## LOC100813342 (Ribosomal protein L30 ferredoxin-like fold domain-containing protein) in Glycine max

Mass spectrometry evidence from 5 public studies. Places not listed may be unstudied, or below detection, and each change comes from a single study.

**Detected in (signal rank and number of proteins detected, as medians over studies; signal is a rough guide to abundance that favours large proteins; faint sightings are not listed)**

* tofu  #100 of 1300 (1 study)
* tempeh (microbial community with Glycine max)  #180 of 1100 (1 study)
* miso (microbial community with Glycine max)  #410 of 1200 (1 study)
* alternative protein food  #1200 of 4300 (1 study)
* leaf  #1700 of 7200 (1 study)
* radicle  #1800 of 3100 (1 study)
* seed  #2300 of 3500 (1 study)